== BT_0303, Putative patatin-like phospholipase, Bacteroides thetaiotaomicron [Q8AB09] ==

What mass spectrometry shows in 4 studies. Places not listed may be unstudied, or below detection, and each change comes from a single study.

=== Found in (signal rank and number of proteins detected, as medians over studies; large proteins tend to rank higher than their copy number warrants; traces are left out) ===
* cultured cells (Bacteroides thetaiotaomicron with Agathobacter rectalis) [#1400 of 2000 (1 study)]

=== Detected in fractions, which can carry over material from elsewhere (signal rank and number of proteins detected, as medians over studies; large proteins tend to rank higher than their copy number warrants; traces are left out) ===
* cultured cells, membranes [#670 of 3200 (1 study)]

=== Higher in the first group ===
* mucin vs glucose as sole carbon source [Bacteroides thetaiotaomicron VPI-5482 cultures in minimal medium]: 2.2-fold (n=3)
* BT1221 (G6PDH) deletion vs wild type [whole cells of Bacteroides thetaiotaomicron VPI-5482]: 2.2-fold (n=6)
* rokA (glucokinase) deletion vs wild type [whole cells of Bacteroides thetaiotaomicron VPI-5482]: 2.8-fold (n=5)
* rokA deletion in ppGpp0 background vs ppGpp0 alone [whole cells of Bacteroides thetaiotaomicron VPI-5482]: 1.8-fold (n=6)

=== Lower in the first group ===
* ppGpp0 in rokA deletion vs rokA deletion alone [whole cells of Bacteroides thetaiotaomicron VPI-5482]: 2-fold (n=5)